Peptidase inhibitor 16 (PI16), Sus scrofa

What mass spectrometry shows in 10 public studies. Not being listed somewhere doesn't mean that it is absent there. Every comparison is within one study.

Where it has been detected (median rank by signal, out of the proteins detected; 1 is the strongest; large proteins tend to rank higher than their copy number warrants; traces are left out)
- blood plasma: no. 350 of 1000 (1 study)
- cerebrospinal fluid: no. 350 of 740 (1 study)
- skeletal muscle: no. 1300 of 3000 (1 study)
- fermented sausage (Sus scrofa with Lactococcus lactis): no. 1200 of 1900 (1 study)
- pancreas: no. 2700 of 6000 (1 study)
- lung lower lobe: no. 2100 of 3200 (1 study)
- lung: no. 2600 of 4600 (1 study)
- lung: no. 3700 of 6100 (1 study)

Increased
- blood plasma of female Yorkshire pigs depleted of abundant proteins, 36 h into the experiment | abdominal sepsis with early APRV vs sham laparotomy | 2.7-fold (n=4)
- longissimus dorsi muscle of large-body Lijiang pigs | 6 months vs 0 months old, large-body Lijiang pigs | 3.6-fold (n=3)
- skeletal muscle (tibialis cranialis) of 3.5-month-old pigs | Duchenne muscular dystrophy model (DMD exon 52 deletion) vs wild type | 1.8-fold (n=3)